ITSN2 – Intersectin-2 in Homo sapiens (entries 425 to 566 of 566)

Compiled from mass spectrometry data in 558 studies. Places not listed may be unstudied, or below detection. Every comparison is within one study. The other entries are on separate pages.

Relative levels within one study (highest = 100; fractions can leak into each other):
• Huh-6 cells 100, SNU-182 cells 90, SNU-387 cells 63, PLC/PRF/5 cells 62, down to Hep3B cells 26
• MOLM-16 cells 100, NOMO-1 cells 73, K562 cells 43
• fractions of HEK293T cells: SEC61b-positive ER membrane vesicles 100, microsomes 24, whole 10

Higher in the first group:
• dBET6-resistant vs parental, in human A1847 ovarian cancer cells: 1.6-fold (n=4)
• 24 h after induction vs uninduced, both DMSO vehicle, in chromatin fraction of human BLaER1 cells: 1.8-fold (n=3)
• SARS-CoV-2 infection (24 h) vs mock, in human Calu-3 cells: 1.3-fold (n=3)
• differentiated cells vs stem cells, in differentiated epithelial cells of human colon organoids grown in vitro vs stem cells of human colon organoids grown in vitro: 1.6-fold (n=3)
• embryoid body differentiation vs undifferentiated stem cells, in embryoid bodies differentiated from human HS980 embryonic stem cells vs human HS980 embryonic stem cells: 1.4-fold (n=3)
• cPDS vs untreated, in human HEK293T cells: 1.5-fold (n=5)
• day 1 vs day 0 of neuronal differentiation, in H9 human embryonic stem cells differentiating into induced neurons by NGN2 induction: 1.7-fold (n=2)
• day 2 vs day 0 of neuronal differentiation, in H9 human embryonic stem cells differentiating into induced neurons by NGN2 induction: 1.8-fold (n=2)
• day 4 vs day 0 of neuronal differentiation, in H9 human embryonic stem cells differentiating into induced neurons by NGN2 induction: 1.8-fold (n=2)
• day 6 vs day 0 of neuronal differentiation, in H9 human embryonic stem cells differentiating into induced neurons by NGN2 induction: 1.4-fold (n=2)
• day 8 vs day 0 of neuronal differentiation, in H9 human embryonic stem cells differentiating into induced neurons by NGN2 induction: 1.4-fold (n=2)
• day 60 vs day 5 of maturation, cTnC D65A mutant, in human iPSC-derived cardiomyocytes: 8.3-fold (n=3)
• iPSC-derived endothelial cells (day 21) vs undifferentiated iPSCs, in human iPSC-derived endothelial cells vs human induced pluripotent stem cells: 5.6-fold (n=3)
• day 17 of differentiation vs day 0, in human induced pluripotent stem cells differentiated into keratinocytes in culture: 1.9-fold (n=5)
• day 9 of differentiation vs day 0 iPSCs, in human Ff-I01 iPSCs differentiated into hepatocyte-like cells in 2D culture: 1.5-fold (n=3)
• day 17 of differentiation vs day 0 iPSCs, in human Ff-I01 iPSCs differentiated into hepatocyte-like cells in 2D culture: 2.2-fold (n=2)
• day 21 of differentiation vs day 0 iPSCs, in human Ff-I01 iPSCs differentiated into hepatocyte-like cells in 2D culture: 2.2-fold (n=3)
• apical-out suspension culture vs Matrigel culture, both in differentiation medium for 6 days, in human jejunal enteroids derived from adult stem cells: 2.4-fold (n=4)
• hepatocellular carcinoma tumor vs adjacent non-tumor tissue, in liver tissue from patients with hepatocellular carcinoma: 1.9-fold (n=124)
• 10 nM R1881 vs ethanol vehicle, in human LNCaP cells grown in charcoal-stripped serum medium: 1.6-fold (n=3)
• radioresistant vs parental (radiosensitive), in human MDA-MB-231 triple-negative breast cancer cells: 1.7-fold (n=3)
• day 59 duct-like organoids vs day 13 pancreatic progenitors, in pancreatic cells differentiated in vitro from human embryonic stem cell line HUES8: 1.6-fold (n=3)
• Pladienolide B (1.5 nM, 48 h) vs untreated, in human SW620 colorectal adenocarcinoma cells: 1.3-fold (n=3)

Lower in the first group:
• EBV infection (2 days) vs uninfected, in primary B cells isolated from human peripheral blood and cultured: 1.4-fold (n=3)
• EBV infection (4 days) vs uninfected, in primary B cells isolated from human peripheral blood and cultured: 1.8-fold (n=3)
• EBV infection (7 days) vs uninfected, in primary B cells isolated from human peripheral blood and cultured: 1.9-fold (n=3)
• EBV infection (14 days) vs uninfected, in primary B cells isolated from human peripheral blood and cultured: 2-fold (n=3)
• EBV infection (28 days) vs uninfected, in primary B cells isolated from human peripheral blood and cultured: 1.9-fold (n=3)
• development group (neonates and infants) vs children and adults, in brain microvessels isolated from post-mortem human cortex: 2.3-fold (n=10)
• p62 knockdown vs control shRNA, in cultured human cancer cells carrying mutant p53 R273H: 2.2-fold (n=2)
• conversion into adipocyte-like cells vs non-converted fibroblasts, in normal human dermal fibroblasts cultured in vitro: 6.7-fold (n=6)
• embryoid bodies vs iPSCs, in embryoid bodies differentiated from human hi12 iPSCs vs human hi12 induced pluripotent stem cells: 1.8-fold (n=3)
• day 7 of neuronal induction vs undifferentiated iPSCs, in human iPSC-derived cells carrying doxycycline-inducible NGN2, cultured feeder-free: 1.9-fold (n=3)
• iPSC 201B7 vs parental dermal fibroblasts, in human induced pluripotent stem cells 201B7 vs human dermal fibroblasts HDF1388 in culture: 3-fold (n=3)
• day 7 of neuronal differentiation vs undifferentiated iPSCs, in human KOLF2.1J iPSCs differentiated into neurons in culture: 2.8-fold (n=5)
• day 10 of neuronal differentiation vs undifferentiated iPSCs, in human KOLF2.1J iPSCs differentiated into neurons in culture: 3.4-fold (n=5)
• day 14 of neuronal differentiation vs undifferentiated iPSCs, in human KOLF2.1J iPSCs differentiated into neurons in culture: 2.3-fold (n=5)
• day 28 of neuronal differentiation vs undifferentiated iPSCs, in human KOLF2.1J iPSCs differentiated into neurons in culture: 1.6-fold (n=5)
• ATP6V1E1 knockdown vs non-targeting control, in lysosomes isolated by Lyso-IP from human K562 CRISPRi cells (total lysosomal extract): 1.9-fold (n=3)
• imatinib-resistant ImR vs parental K562, both drug-free, in human K562 chronic myeloid leukemia cells and their imatinib-resistant derivative ImR: 1.5-fold (n=4)
• wild-type CXCR4 overexpression vs control, in human MDA-MB-231 breast cancer cells: 3.3-fold (n=3)
• H2O2 (20 min) vs untreated, in chromatin fraction of human U2OS cells: 1.9-fold (n=4)
• H2O2 (60 min) vs untreated, in chromatin fraction of human U2OS cells: 1.6-fold (n=4)

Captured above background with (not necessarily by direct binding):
• BirA*-ARGLU1 pull-down vs BirA* alone, both vehicle-treated, in BioID streptavidin pull-downs of BirA*-ARGLU1 from human Flp-In T-REx 293 cells vs streptavidin pull-downs of BirA* control from human Flp-In T-REx 293 cells: quantified only in ARGLU1 vehicle (n=2)
• EPHB6-BirA*-FLAG pull-down vs YFP-BirA*-FLAG control, in streptavidin pull-downs from human Flp-In T-REx HEK293 cells expressing BirA* fusion proteins, treated with tetracycline and biotin: 6.8-fold (n=3)
• APEX2-SEC13 vs APEX2 alone, in parental cells, in human 293T cells expressing APEX2 alone or APEX2-tagged ER exit site components: quantified only in PAR SEC13 (n=4)
• APEX2-SEC13 vs APEX2 alone, in TECPR2 mutant cells, in human 293T cells expressing APEX2 alone or APEX2-tagged ER exit site components: quantified only in MUT SEC13 (n=4)
• APEX2-SEC24A vs APEX2 alone, in TECPR2 mutant cells, in human 293T cells expressing APEX2 alone or APEX2-tagged ER exit site components: quantified only in MUT SEC24A (n=4)
• EPHA2-BirA*-FLAG BioID vs YFP-BirA*-FLAG control, in streptavidin pull-downs from human HEK293 T-REx cells expressing BirA*-FLAG fusions, induced with tetracycline and treated with biotin: 6.2-fold (n=3)
• anti-AAK1 IP from wild-type vs AAK1 knockout cells, in anti-AAK1 immunoprecipitates from human hTERT RPE1 cells: 4.5-fold (n=4)
• BirA-TAZ pull-down vs BirA empty, in streptavidin BioID pull-downs from human LX-2 hepatic stellate cells: quantified only in BirA-TAZ (n=3)
• IFNAR1-TurboID vs Lyn11-GFP-TurboID, both with IFN-α2 for 20 min, in streptavidin pull-downs of biotinylated proteins from human MRC-5/hTERT lung fibroblasts expressing TurboID fusions: 12-fold (n=3)
• IFNAR1-TurboID vs Lyn11-GFP-TurboID, both with IFN-α2 for 60 min, in streptavidin pull-downs of biotinylated proteins from human MRC-5/hTERT lung fibroblasts expressing TurboID fusions: 19-fold (n=3)
• RPA70 pull-down vs IgG control, in anti-RPA70 immunoprecipitates from FACS-sorted G1-phase human U-2 OS FUCCI cells vs anti-IgG control immunoprecipitates from FACS-sorted G1-phase human U-2 OS FUCCI cells: quantified only in RPA70 IP (n=4)

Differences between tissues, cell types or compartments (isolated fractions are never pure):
• late vs early endosomes, infected without amphotericin B, in Homo sapiens A549 cells: 3.3-fold lower (n=3)
• nucleus vs cytosol, resting cells, in Homo sapiens CD4+ T cells: 2.6-fold lower (n=3)
• membrane/organelle fraction vs cytosol, resting cells, in Homo sapiens CD4+ T cells: 1.5-fold lower (n=3)
• foreskin fibroblasts vs H9 embryonic stem cells, in Homo sapiens: 2.1-fold higher (n=3)
• foreskin fibroblasts vs HS980 embryonic stem cells, in Homo sapiens: 1.6-fold higher (n=3)
• microsomes vs cell lysate, in human HEK293T cells expressing cleavable epitope-tagged SEC61b: 2.1-fold higher (n=3)
• HT-29 cells vs iPSCs, in Homo sapiens: 2-fold higher (n=3)
• HUVECs vs iPSCs, in Homo sapiens: 11-fold higher (n=3)
• RKO cells vs iPSCs, in Homo sapiens: 1.8-fold higher (n=3)

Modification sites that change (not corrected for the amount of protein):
• S1046 phosphorylation (Q9NZM3): 30 min anti-IgM stimulation vs unstimulated, both with DMSO solvent, in human BL-2 Burkitt lymphoma cells: 1.8-fold higher (n=2)
• S110 phosphorylation (Q9NZM3): 30 min anti-IgM stimulation vs unstimulated, both with DMSO solvent, in human BL-2 Burkitt lymphoma cells: 1.7-fold lower (n=2)
• S110 phosphorylation (Q9NZM3): 10% serum (10 min) vs untreated, in human cardiac myocytes (HCM) in culture: 5.9-fold lower (n=4)
• S110 phosphorylation (Q9NZM3): 10% serum (10 min) vs untreated, in human ML-1 cells: 4.3-fold lower (n=4)
• S120 phosphorylation (A0A087WVF7): ZNF217 knockout vs wild type, in human RC-K8 lymphoma cell clones: 2.1-fold higher (n=4)
• S120 phosphorylation (A0A087WVF7): DYRK1A(WT)-SFB overexpression vs parental, in human RPE-1 retinal pigment epithelial cells: 1.7-fold lower (n=4)
• S210 phosphorylation (Q9NZM3): 30 min anti-IgM stimulation vs unstimulated, both with DMSO solvent, in human BL-2 Burkitt lymphoma cells: 1.6-fold higher (n=2)
• S210 phosphorylation (Q9NZM3): CRP-XL (10 µg/ml, 5 min) vs resting, in washed blood platelets from healthy adult volunteers: 2-fold lower (n=5)
• S210 phosphorylation (Q9NZM3): 10% serum (10 min) vs untreated, in human cardiac myocytes (HCM) in culture: 8.1-fold lower (n=4)
• S210 phosphorylation (Q9NZM3): 10% serum (10 min) vs untreated, in human DLD-1 cells: 3.6-fold lower (n=4)
• S210 phosphorylation (Q9NZM3): 10% serum (10 min) vs untreated, in human HepG2 cells: 1.6-fold lower (n=4)
• S210 phosphorylation (Q9NZM3): 10% serum (10 min) vs untreated, in human MIA PaCa-2 cells: 3.9-fold lower (n=4)
• S210 phosphorylation (Q9NZM3): 10% serum (10 min) vs untreated, in human ML-1 cells: 3.8-fold lower (n=4)
• S210 phosphorylation (Q9NZM3): USP7 inhibitor (4 h) vs untreated, in human retinal pigment epithelial cells: 1.5-fold higher (n=2)
• S210 phosphorylation (Q9NZM3): okadaic acid vs untreated, in human retinal pigment epithelial cells: 2.5-fold higher (n=3)
• S220 phosphorylation (A0A087WVF7): ZNF217 knockout vs wild type, in human RC-K8 lymphoma cell clones: 2.6-fold higher (n=4)
• S260 phosphorylation (Q9NZM3): 10% serum (10 min) vs untreated, in human cardiac myocytes (HCM) in culture: 4.6-fold higher (n=4)
• S867 phosphorylation (A0A087WVF7): SCF (8 min) vs untreated, in human skin-derived mast cells cultured from skin: 3.5-fold lower (n=3)
• S867 phosphorylation (A0A087WVF7): SCF (30 min) vs untreated, in human skin-derived mast cells cultured from skin: 3.5-fold lower (n=3)
• S867 phosphorylation (A0A087WVF7): SCF (8 min) vs untreated, in human skin-derived mast cells cultured from foreskin tissue: 3.5-fold lower (n=3)
• S867 phosphorylation (A0A087WVF7): SCF (30 min) vs untreated, in human skin-derived mast cells cultured from foreskin tissue: 3.5-fold lower (n=3)
• S867 phosphorylation (A0A087WVF7): 10 µM ALGERNON (72 h) vs untreated, in human U251 glioblastoma cells: 1.6-fold lower (n=4)
• S872 phosphorylation (A0A087WVF7): DYRK1A(WT)-SFB overexpression vs parental, in human RPE-1 retinal pigment epithelial cells: 1.4-fold higher (n=4)
• S872 phosphorylation (A0A087WVF7): kinase-dead DYRK1A(K188R)-SFB vs wild-type DYRK1A-SFB overexpression, in human RPE-1 retinal pigment epithelial cells: 1.6-fold lower (n=4)
• S872 phosphorylation (A0A087WVF7): SCF (30 min) vs untreated, in human skin-derived mast cells cultured from skin: 2.6-fold lower (n=3)
• S872 phosphorylation (A0A087WVF7): SCF (30 min) vs untreated, in human skin-derived mast cells cultured from foreskin tissue: 2.6-fold lower (n=3)
• S884 phosphorylation (Q9NZM3): CRP-XL (10 µg/ml, 5 min) vs resting, in washed blood platelets from healthy adult volunteers: 2.4-fold lower (n=5)
• S884 phosphorylation (Q9NZM3): 10% serum (10 min) vs untreated, in human cardiac myocytes (HCM) in culture: 2.3-fold lower (n=4)
• S884 phosphorylation (Q9NZM3): 10% serum (10 min) vs untreated, in human HaCaT cells: 2.3-fold lower (n=4)
• S884 phosphorylation (Q9NZM3): advanced heart failure vs non-failing control, in left ventricle myocardium of adult humans: 2.2-fold lower (n=8)
• S884 phosphorylation (Q9NZM3): monkeypox virus infection (24 h) vs mock, in human foreskin fibroblast HFF-1 cells: 1.7-fold lower (n=5)
• S884 phosphorylation (Q9NZM3): doxycycline-induced KRAS G12D vs vehicle, in human iPSC-derived alveolar epithelial type 2 cells carrying doxycycline-inducible KRAS G12D: 1.3-fold higher (n=4)
• S884 phosphorylation (Q9NZM3): activation for 18 h vs unstimulated, in human Jurkat T cells: 1.7-fold lower (n=3)
• S884 phosphorylation (Q9NZM3): 10% serum (10 min) vs untreated, in human ML-1 cells: 2.7-fold lower (n=4)
• S884 phosphorylation (Q9NZM3): cisplatin for 24 h vs untreated, V5-CT45 cells, in human OVCAR5 ovarian cancer cells: 1.8-fold higher (n=4)
• S884 phosphorylation (Q9NZM3): DYRK1B-SFB overexpression (doxycycline, 36 h) vs DYRK1B control line, in human RPE1 epithelial cells: 2.3-fold higher (n=2)
• S884 phosphorylation (Q9NZM3): hypoxia and glucose deprivation vs normoxia and glucose-replete, in human T24 bladder cancer cells: 2.5-fold higher (n=3)
• S889 phosphorylation (Q9NZM3): 30 min anti-IgM stimulation vs unstimulated, both with DMSO solvent, in human BL-2 Burkitt lymphoma cells: 1.3-fold lower (n=2)
• S889 phosphorylation (Q9NZM3): CRP-XL (10 µg/ml, 5 min) vs resting, in washed blood platelets from healthy adult volunteers: 2-fold lower (n=5)
• S889 phosphorylation (Q9NZM3): 10% serum (10 min) vs untreated, in human cardiac myocytes (HCM) in culture: 1.6-fold lower (n=4)
• S889 phosphorylation (Q9NZM3): monkeypox virus infection (24 h) vs mock, in human foreskin fibroblast HFF-1 cells: 1.7-fold lower (n=5)
• S889 phosphorylation (Q9NZM3): cisplatin for 24 h vs untreated, V5-CT45 cells, in human OVCAR5 ovarian cancer cells: 1.6-fold higher (n=4)
• S908 phosphorylation (Q9NZM3): 30 min anti-IgM stimulation vs unstimulated, both with DMSO solvent, in human BL-2 Burkitt lymphoma cells: 1.9-fold higher (n=2)
• T1087 phosphorylation (Q9NZM3): 30 min anti-IgM stimulation vs unstimulated, both with DMSO solvent, in human BL-2 Burkitt lymphoma cells: 1.9-fold higher (n=2)
• T755 phosphorylation (Q9NZM3): 30 min anti-IgM stimulation vs unstimulated, both with DMSO solvent, in human BL-2 Burkitt lymphoma cells: 2.4-fold higher (n=2)
• Y347 phosphorylation (Q9NZM3): 30 min anti-IgM stimulation vs unstimulated, both with DMSO solvent, in human BL-2 Burkitt lymphoma cells: 1.9-fold higher (n=2)
• Y553 phosphorylation (Q9NZM3): 30 min anti-IgM stimulation vs unstimulated, both with DMSO solvent, in human BL-2 Burkitt lymphoma cells: 4.8-fold higher (n=2)
• Y553 phosphotyrosine (Q9NZM3): CRP-XL (10 µg/ml, 5 min) vs resting, in washed blood platelets from healthy adult volunteers: 5.7-fold higher (n=5)
• Y553 tyrosine phosphorylation (Q9NZM3): CSK inhibitor (15 min) vs DMSO, in human DOHH2 B-cell lymphoma cells: 9.1-fold higher (n=3)
• Y553 tyrosine phosphorylation (Q9NZM3): CSK inhibitor (120 min) vs DMSO, in human DOHH2 B-cell lymphoma cells: 4.2-fold higher (n=3)
• Y553 tyrosine phosphorylation (Q9NZM3): CSK inhibitor (15 min) vs DMSO, in human HBL1 B-cell lymphoma cells: 12-fold higher (n=3)
• Y553 tyrosine phosphorylation (Q9NZM3): CSK inhibitor (120 min) vs DMSO, in human HBL1 B-cell lymphoma cells: 6.9-fold higher (n=3)
• Y553 phosphorylation (Q9NZM3): imatinib vs untreated in K562, in human K562 chronic myeloid leukemia cells and their imatinib-resistant derivative ImR: 3.7-fold lower (n=4)
• Y553 phosphotyrosine (pY-IP enriched phosphorylation) (Q9NZM3): 10000 nM midostaurin vs vehicle, in human MV4-11 leukemia cells: 2.2-fold lower (n=2)
• Y553 tyrosine phosphorylation (Q9NZM3): 3-IB-PP1 (15 min) vs DMSO, in human TMD8 B-cell lymphoma cells expressing analog-sensitive CSK-T266G: 8.1-fold higher (n=2)
• Y553 tyrosine phosphorylation (Q9NZM3): 3-IB-PP1 (120 min) vs DMSO, in human TMD8 B-cell lymphoma cells expressing analog-sensitive CSK-T266G: 2.3-fold higher (n=2)
• Y553 tyrosine phosphorylation (Q9NZM3): CSK inhibitor (15 min) vs DMSO, in human TMD8 B-cell lymphoma cells: 23-fold higher (n=3)
• Y553 tyrosine phosphorylation (Q9NZM3): CSK inhibitor (120 min) vs DMSO, in human TMD8 B-cell lymphoma cells: 1.8-fold higher (n=3)
• Y563 phosphorylation (A0A087WVF7): pancreatic tumor vs non-tumor tissue, in human pancreatic tissue: 2.4-fold lower (n=15)
• Y563 phosphorylation (A0A087WVF7): SCF (8 min) vs untreated, in human skin-derived mast cells cultured from skin: quantified only in SCF 8 min (n=3)
• Y563 phosphorylation (A0A087WVF7): SCF (30 min) vs untreated, in human skin-derived mast cells cultured from skin: quantified only in SCF 30 min (n=3)
• Y563 phosphorylation (A0A087WVF7): SCF (8 min) vs untreated, in human skin-derived mast cells cultured from foreskin tissue: quantified only in SCF 8 min (n=3)
• Y563 phosphorylation (A0A087WVF7): SCF (30 min) vs untreated, in human skin-derived mast cells cultured from foreskin tissue: quantified only in SCF 30 min (n=3)
• Y654 phosphorylation (Q9NZM3): 30 min anti-IgM stimulation vs unstimulated, both with DMSO solvent, in human BL-2 Burkitt lymphoma cells: 3.1-fold higher (n=2)
• Y665 phosphorylation (Q9NZM3): 30 min anti-IgM stimulation vs unstimulated, both with DMSO solvent, in human BL-2 Burkitt lymphoma cells: 1.6-fold higher (n=2)
• Y665 tyrosine phosphorylation (Q9NZM3): 3-IB-PP1 (15 min) vs DMSO, in human TMD8 B-cell lymphoma cells expressing analog-sensitive CSK-T266G: 17-fold higher (n=2)
• Y968 phosphotyrosine (Q9NZM3): CRP-XL (10 µg/ml, 5 min) vs resting, in washed blood platelets from healthy adult volunteers: 4-fold higher (n=5)
• Y968 tyrosine phosphorylation (Q9NZM3): CSK inhibitor (15 min) vs DMSO, in human DOHH2 B-cell lymphoma cells: 1.7-fold higher (n=3)
• Y968 tyrosine phosphorylation (Q9NZM3): CSK inhibitor (120 min) vs DMSO, in human DOHH2 B-cell lymphoma cells: 1.5-fold lower (n=3)
• Y968 tyrosine phosphorylation (Q9NZM3): CSK inhibitor (15 min) vs DMSO, in human HBL1 B-cell lymphoma cells: 2.5-fold higher (n=3)
• Y968 tyrosine phosphorylation (Q9NZM3): CSK inhibitor (120 min) vs DMSO, in human HBL1 B-cell lymphoma cells: 1.8-fold higher (n=3)
• Y968 phosphorylation (Q9NZM3): regorafenib, selumetinib, vemurafenib and GDC-0994 combination vs vehicle, in human SW620 colorectal carcinoma cells: 2-fold lower (n=2)
• Y968 phosphotyrosine (Q9NZM3): BTK L528W vs wild-type BTK, both DMSO-treated, in human TMD8 lymphoma cells expressing BTK: 1.5-fold higher (n=2)
• Y968 phosphotyrosine (Q9NZM3): pirtobrutinib vs DMSO in wild-type BTK cells, in human TMD8 lymphoma cells expressing BTK: 1.6-fold higher (n=2)
• Y968 phosphotyrosine (Q9NZM3): pirtobrutinib vs DMSO in BTK L528W cells, in human TMD8 lymphoma cells expressing BTK: 1.5-fold higher (n=3)
• Y968 tyrosine phosphorylation (Q9NZM3): CSK inhibitor (15 min) vs DMSO, in human TMD8 B-cell lymphoma cells: 4.2-fold higher (n=3)